== COMP, Cartilage oligomeric matrix protein in Equus caballus [F6U3D3] ==

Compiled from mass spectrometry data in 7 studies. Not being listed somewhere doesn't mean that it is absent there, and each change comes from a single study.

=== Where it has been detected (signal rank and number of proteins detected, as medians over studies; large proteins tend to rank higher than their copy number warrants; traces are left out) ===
* superficial digital flexor tendon	#3 of 4600 (1 study)
* articular cartilage	#5 of 3000 (1 study)
* deep digital flexor tendon	#7 of 3900 (1 study)
* common digital extensor tendon	#7 of 3800 (1 study)
* synovial fluid	#28 of 420 (2 studies, 19 to 38)

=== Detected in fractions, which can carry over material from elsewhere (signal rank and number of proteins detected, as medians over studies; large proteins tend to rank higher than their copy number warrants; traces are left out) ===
* synovial fluid, depleted of abundant proteins	#16 of 280 (1 study)
* endometrial mesenchymal stem cells, culture medium	#43 of 230 (1 study)
* blood plasma, depleted of abundant proteins	#220 of 930 (1 study)

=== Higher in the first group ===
* laser-captured tendon fascicles from the superficial digital flexor tendon of horses; 1-2 years vs 3-6 months: 3.8-fold (n=4)
* laser-captured interfascicular matrix from the superficial digital flexor tendon of horses; newborn (0 days) vs foetus: 8.3-fold (n=4)
* laser-captured interfascicular matrix from the superficial digital flexor tendon of horses; 1-2 years vs 3-6 months: 5.6-fold (n=4)

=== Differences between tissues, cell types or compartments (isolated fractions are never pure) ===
* Equus caballus; superficial digital flexor tendon vs common digital extensor tendon: 1.7-fold higher (n=19)